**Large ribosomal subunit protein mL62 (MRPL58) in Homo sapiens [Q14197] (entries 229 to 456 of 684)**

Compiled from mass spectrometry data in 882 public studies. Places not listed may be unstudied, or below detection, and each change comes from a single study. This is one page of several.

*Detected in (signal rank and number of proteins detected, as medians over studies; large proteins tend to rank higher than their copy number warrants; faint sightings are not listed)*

- naive pluripotent stem cells: #2000 of 4300 (1 study)
- MDA-MB-231 cells: #2200 of 5700 (21 studies, middle half 1900 to 3100)
- HEL cells: #2200 of 5500 (1 study)
- IMR-32 cells: #1700 of 3200 (1 study)
- SK-N-BE(2) cells: #2400 of 6600 (2 studies, 2200 to 2700)
- CHLA-266 cells: #1600 of 2700 (1 study)
- iPSC-derived astrocytes: #2500 of 6800 (4 studies, 1600 to 3300)
- cardiac endothelial cells: #2700 of 8400 (1 study)
- PLB-985 cells: #2300 of 5900 (1 study)
- Merkel cell carcinoma xenograft tumor (Homo sapiens with Mus musculus): #3100 of 11000 (1 study)
- T24 cells: #2600 of 7700 (2 studies, 1900 to 3400)
- endothelial colony forming cells: #2700 of 8300 (1 study)
- UMRC-2 cells: #1500 of 2400 (1 study)
- 143B cells: #2000 of 4500 (1 study)
- SK-MEL-28 cells: #3100 of 11000 (1 study)
- OCI-Ly1 cells: #2700 of 7900 (1 study)
- colon cancer cells: #2400 of 6100 (1 study)
- HaCaT cells (Homo sapiens with Human alphaherpesvirus 1): #2300 of 5800 (1 study)
- MDA-MB-415 cells: #1900 of 4000 (1 study)
- right atrium: #2200 of 5200 (2 studies, 2100 to 2400)
- Hs 578T cells: #2300 of 5800 (1 study)
- SK-MEL-239 cells: #2100 of 4700 (1 study)
- iPSC-derived neural cells: #2800 of 8300 (1 study)
- BxPC-3 cells: #1800 of 3400 (2 studies, 1700 to 1800)
- low-grade serous ovarian carcinoma cell lines: #2300 of 5500 (1 study)
- SK-N-BE(2) cells (Homo sapiens with Human alphaherpesvirus 3): #2300 of 5600 (1 study)
- hematopoietic stem cells: #1800 of 3500 (1 study)
- lymphoma cell lines: #3000 of 9100 (1 study)
- astrocytes: #2200 of 4800 (2 studies, 2100 to 2200)
- aortic endothelial cells: #2400 of 6100 (2 studies, 2400 to 2500)
- K562 cells: #2400 of 6100 (20 studies, middle half 1700 to 3000)
- pancreatic ductal adenocarcinoma xenograft (Homo sapiens with Mus musculus): #1700 of 2800 (1 study)
- interventricular septum: #2300 of 5400 (1 study)
- breast tumor: #2200 of 4700 (4 studies, 990 to 3700)
- KMS-34 cells: #2100 of 4700 (1 study)
- MOLT-4 cells: #2400 of 5600 (2 studies, 2000 to 2700)
- intermediate monocytes: #2000 of 4100 (1 study)
- U251 cells: #2300 of 5400 (3 studies, 2000 to 2800)
- imBMEP-A cells: #1900 of 3500 (1 study)
- activated CD4+ T cells: #1900 of 3400 (1 study)
- SaOS-2 cells: #2300 of 5400 (2 studies, 1100 to 3500)
- diffuse intrinsic pontine glioma cells: #1800 of 3300 (1 study)
- kidney cortex: #2500 of 6200 (1 study)
- Caco-2 cells: #2400 of 5700 (4 studies, 2200 to 4100)
- AML blasts: #2400 of 5800 (2 studies, 1400 to 3500)
- trophoblast stem cells: #2300 of 5200 (2 studies, 1800 to 2900)
- SK-MEL-147 cells: #2900 of 8000 (1 study)
- gingival fibroblasts (Homo sapiens with Human alphaherpesvirus 1): #2300 of 5200 (1 study)
- blood outgrowth endothelial cells: #2900 of 8300 (1 study)
- fibroblasts (Homo sapiens with human cytomegalovirus): #2600 of 6600 (1 study)
- SCC-25 cells: #1800 of 3300 (1 study)
- pancreatic islets: #2500 of 5800 (2 studies, 1700 to 3200)
- AGS cells: #2400 of 5300 (3 studies, 2000 to 2400)
- BT-474 cells: #2500 of 6100 (3 studies, 1300 to 2600)
- cerebral organoids: #2600 of 6500 (6 studies, 1300 to 4700)
- cardiac fibroblasts: #2000 of 3900 (1 study)
- ERα-CALUX cells: #2200 of 4700 (1 study)
- DLD-1 cells: #2200 of 4600 (7 studies, 1800 to 2800)
- hepatic progenitor cells: #1900 of 3400 (1 study)
- SIG-M5 cells: #2500 of 5800 (1 study)
- mesenchymal stem cells: #2700 of 6800 (3 studies, 1800 to 3900)
- hepatocyte-like cells: #1900 of 3300 (1 study)
- PC-3 cells: #2800 of 7200 (6 studies, 1600 to 4100)
- microglia: #2800 of 7200 (1 study)
- cancer-associated fibroblasts: #2700 of 6700 (2 studies, 1700 to 3700)
- HepaRG cells: #1600 of 2400 (1 study)
- T cells: #2300 of 4800 (4 studies, 1600 to 2600)
- BT-549 cells: #2500 of 5900 (4 studies, 1700 to 3200)
- CD4+ CAR-T cells: #2400 of 5100 (1 study)
- chronic lymphocytic leukemia cells: #2100 of 4000 (2 studies, 1900 to 2300)
- A375 cells: #2600 of 6100 (11 studies, middle half 2100 to 3100)
- AML cells: #2500 of 5800 (4 studies, 1200 to 3000)
- left ventricle: #2300 of 4700 (4 studies, 2300 to 3400)
- TT cells: #3000 of 8100 (1 study)
- dermal fibroblasts: #2600 of 5800 (6 studies, 1500 to 3600)
- thyroid gland: #2200 of 4100 (2 studies, 2100 to 2200)
- ReN-derived astrocytes: #1600 of 2300 (1 study)
- craniopharyngioma: #2400 of 5300 (1 study)
- Jurkat cells: #2900 of 7100 (10 studies, middle half 2100 to 3700)
- SK-MEL-2 cells: #2700 of 6600 (1 study)
- skin: #2400 of 5200 (3 studies, 2400 to 2500)
- dermal microvascular endothelial cells: #2800 of 6700 (2 studies, 2200 to 3400)
- Panc-1 cells: #2700 of 6600 (5 studies, 2200 to 2800)
- SD-1 cells: #2600 of 5700 (1 study)
- keratinocytes: #2200 of 4400 (2 studies, 2000 to 2500)
- U2OS cells: #2700 of 6500 (14 studies, middle half 2100 to 3000)
- HSC-6 cells: #1900 of 3200 (1 study)
- hippocampus: #2400 of 5000 (2 studies, 1900 to 3000)
- ABC-1 cells: #2000 of 3300 (1 study)
- H1975 cells: #1900 of 3000 (1 study)
- adipocytes: #2100 of 3700 (2 studies, 1900 to 2200)
- C3A cells: #2000 of 3400 (1 study)
- HFF-1 cells: #2500 of 5400 (3 studies, 1500 to 3000)
- left atrium: #2500 of 5300 (1 study)
- liver: #2400 of 5000 (10 studies, middle half 2100 to 3000)
- OMM2.3 cells: #2000 of 3300 (1 study)
- vertebra: #2600 of 5700 (1 study)
- retinal pigment epithelium: #2900 of 7100 (1 study)
- HGEK-16 gingival keratinocytes: #1900 of 3100 (1 study)
- induced regulatory T cells: #2000 of 3500 (1 study)
- EGI-1 cells: #2600 of 5800 (1 study)
- U1 cells (Homo sapiens with Human immunodeficiency virus 1): #2800 of 6400 (1 study)
- Ramos cells: #2600 of 5500 (4 studies, 1600 to 3000)
- WM239A cells: #2900 of 7200 (1 study)
- Burkitt lymphoma tumor: #2400 of 4900 (1 study)
- iPSC-derived cardiac cells: #2900 of 6800 (1 study)
- OECM-1 cells: #2900 of 6700 (1 study)
- medulloblastoma tumor: #3200 of 8300 (1 study)
- THP-1 cells (Homo sapiens with Semliki Forest virus): #2500 of 4900 (1 study)
- SK-HEP-1 cells: #2100 of 3600 (1 study)
- A549 cells (Homo sapiens with Influenza B virus): #2600 of 5300 (1 study)
- HGEK-16 gingival keratinocytes (Homo sapiens with Aggregatibacter aphrophilus with Aggregatibacter actinomycetemcomitans): #2000 of 3300 (1 study)
- THP-1 macrophages (Homo sapiens with Vaccinia virus): #3000 of 7200 (1 study)
- foreskin fibroblasts: #3000 of 7200 (1 study)
- HPAF-II cells: #2100 of 3400 (2 studies, 1200 to 2900)
- brain organoids (Homo sapiens with Oropouche virus): #2600 of 5200 (1 study)
- HUVEC: #2900 of 6500 (5 studies, 2000 to 3100)
- DKFZ-BT66 cells: #2700 of 5700 (1 study)
- synovial membrane: #3000 of 7000 (1 study)
- T47D cells: #2600 of 5300 (4 studies, 1800 to 3000)
- substantia nigra: #2500 of 5000 (2 studies, 2200 to 2900)
- glioma stem cells: #3300 of 8500 (2 studies, 2700 to 3900)
- TEX cells: #2900 of 6800 (1 study)
- HepAD38 cells: #2400 of 4400 (1 study)
- SiHa cells (Homo sapiens with Human papillomavirus type 16): #2300 of 3900 (1 study)
- A549-ACE2 cells (Homo sapiens with Severe acute respiratory syndrome coronavirus 2): #2700 of 5700 (3 studies, 2700 to 3400)
- NLF cells: #2200 of 3600 (1 study)
- NBL-S cells: #2300 of 3900 (1 study)
- SET-2 cells: #2800 of 5900 (1 study)
- HSMM-C3 cells: #2300 of 4100 (1 study)
- A-498 cells: #3100 of 7400 (1 study)
- epithelial cells: #2000 of 2900 (1 study)
- cancer cell lines: #3000 of 6900 (2 studies, 3000 to 3100)
- esophagus: #2800 of 5900 (2 studies, 1700 to 3900)
- Kasumi-1 cells: #2700 of 5200 (2 studies, 1800 to 3500)
- Ewing sarcoma xenograft tumors (Homo sapiens with Mus musculus): #2800 of 5600 (1 study)
- A549 cells (Homo sapiens with Severe acute respiratory syndrome coronavirus 2): #2500 of 4500 (3 studies, 2200 to 2600)
- NB4 cells: #2600 of 4900 (2 studies, 2300 to 2900)
- K029A cells: #3000 of 6600 (1 study)
- synovial fibroblasts: #2900 of 6000 (1 study)
- Hep3B2.1-7 cells: #3000 of 6600 (1 study)
- anterior lens capsule: #2700 of 5500 (1 study)
- BT40 cells: #2500 of 4600 (1 study)
- U937 cells: #2800 of 5800 (5 studies, 1900 to 3200)
- Ishikawa cells: #3100 of 6800 (1 study)
- A549-ACE2 cells: #2800 of 5700 (3 studies, 2500 to 3600)
- iPSC-derived dopaminergic neurons: #3500 of 8800 (1 study)
- hTERT RPE-1 cells: #3200 of 7100 (3 studies, 2000 to 3500)
- nasal epithelium ALI culture (Homo sapiens with Severe acute respiratory syndrome coronavirus 2): #2500 of 4300 (1 study)
- bone marrow mesenchymal stromal cells: #2600 of 4800 (2 studies, 2000 to 3200)
- SK-N-SH cells (Homo sapiens with West Nile virus): #2100 of 3200 (1 study)
- JeKo-1 cells: #2800 of 5500 (1 study)
- tumor pericytes: #2800 of 5600 (1 study)
- OCI-AML5 cells: #2900 of 5900 (1 study)
- TIG-3 cells: #3100 of 6700 (1 study)
- NALM-6 cells: #3400 of 8100 (1 study)
- RPE1 cells: #2600 of 4600 (3 studies, 1900 to 3000)
- giant cell tumor of bone cells: #3200 of 7000 (1 study)
- LGG275 astrocytoma cells: #2800 of 5300 (1 study)
- UM-UC-3 cells: #2500 of 4100 (2 studies, 1900 to 3000)
- KG-1 cells: #3000 of 6000 (1 study)
- MM6 cells: #2900 of 5900 (1 study)
- cerebral cortex: #2800 of 5500 (2 studies, 2100 to 3600)
- skin fibroblasts: #2700 of 5100 (4 studies, 1800 to 3100)
- MelJuSo cells: #2700 of 5000 (2 studies, 2200 to 3200)
- nasal epithelium ALI culture: #2500 of 4300 (1 study)
- OE19 cells: #2200 of 3200 (1 study)
- MDA-MB-468 cells: #3100 of 6700 (3 studies, 2600 to 3500)
- ME-1 cells: #2900 of 5800 (1 study)
- LM3 cells: #2800 of 5300 (1 study)
- A549 cells (Homo sapiens with Human adenovirus C serotype 5): #2900 of 5600 (1 study)
- pancreatic duct-like organoids: #2500 of 4200 (1 study)
- HMy2.C1R cells: #3400 of 7700 (1 study)
- DKFZ-BT40 cells: #2900 of 5600 (1 study)
- colorectal tumor: #3000 of 6100 (3 studies, 2200 to 3500)
- CuFi-5 cells: #2300 of 3700 (1 study)
- Mono-Mac-6 cells: #3000 of 6000 (1 study)
- ML-2 cells: #3000 of 5800 (1 study)
- endometrium: #2500 of 4000 (1 study)
- iPSC-derived myoblasts: #3000 of 5700 (1 study)
- GP2d cells: #3100 of 6200 (1 study)
- NCI-H929 cells: #3600 of 8500 (1 study)
- dermal lymphatic endothelial cells: #2700 of 4600 (1 study)
- primary hepatocytes: #2900 of 5400 (2 studies, 2500 to 3400)
- metastatic pancreatic ductal adenocarcinoma tumor: #3300 of 7000 (1 study)
- KG-1a cells: #3100 of 6000 (1 study)
- HGEK-16 gingival keratinocytes (Homo sapiens with Aggregatibacter actinomycetemcomitans): #2300 of 3300 (1 study)
- bone marrow mesenchymal stem cells: #2900 of 5500 (2 studies, 2500 to 3400)
- AC16 cells (Homo sapiens with Severe acute respiratory syndrome coronavirus 2): #2600 of 4400 (1 study)
- KCNR cells: #3700 of 8700 (1 study)
- RKO cells: #3300 of 7000 (5 studies, 2900 to 3900)
- SK-N-SH cells: #2300 of 3300 (1 study)
- PNT1A cells: #2900 of 5300 (1 study)
- A549-ACE2 cells (Homo sapiens with Severe acute respiratory syndrome-related coronavirus): #3000 of 5700 (1 study)
- HLE-B3 cells: #2700 of 4600 (1 study)
- OCI-AML3 cells: #2600 of 4300 (3 studies, 2600 to 2700)
- EOL-1 cells: #3100 of 5900 (1 study)
- enteroids: #3200 of 6300 (1 study)
- HEL92.1.7 cells: #3100 of 5800 (1 study)
- lung: #3400 of 7300 (4 studies, 2600 to 5400)
- Caki-1 cells: #2300 of 3400 (1 study)
- liver spheroids: #3100 of 5900 (1 study)
- PL-21 cells: #3100 of 5700 (1 study)
- MAST109 cells: #3800 of 8700 (1 study)
- Mast97 cells: #3800 of 8700 (1 study)
- Huh7 cells (Homo sapiens with SARS coronavirus): #3300 of 6500 (1 study)
- SUM159PT cells: #3200 of 6000 (4 studies, 1400 to 3200)
- memory T cells: #3000 of 5500 (1 study)
- pancreatic stellate cells: #2700 of 4200 (1 study)
- pancreatic stroma: #3000 of 5300 (1 study)
- prefrontal cortex: #3800 of 8500 (1 study)
- differentiated neural progenitor cells: #3200 of 5900 (1 study)
- soleus muscle: #2800 of 4700 (2 studies, 1700 to 3900)
- LNCaP AI cells: #3400 of 6700 (1 study)
- medulloblastoma: #3600 of 7700 (2 studies, 3200 to 4000)
- ChiPS4 cells: #2600 of 3900 (1 study)
- skull: #3000 of 5100 (1 study)
- urothelial tumoroids: #2600 of 3800 (1 study)
- naive T cells: #3100 of 5400 (1 study)
- monocyte-derived macrophages: #3200 of 5800 (4 studies, 2500 to 3900)
- UT-7 cells: #3200 of 5900 (1 study)
- breast: #3400 of 6600 (2 studies, 3100 to 3700)
- SKOV3-IP1 cells: #3300 of 6300 (1 study)
- ARPE-19 cells: #3400 of 6600 (2 studies, 2900 to 3900)
- cultured cancer cells: #3800 of 8300 (1 study)
- pleura: #3100 of 5500 (1 study)
- OVCAR-8 cells: #3300 of 6000 (1 study)
- exocrine pancreas parenchyma: #3200 of 5900 (1 study)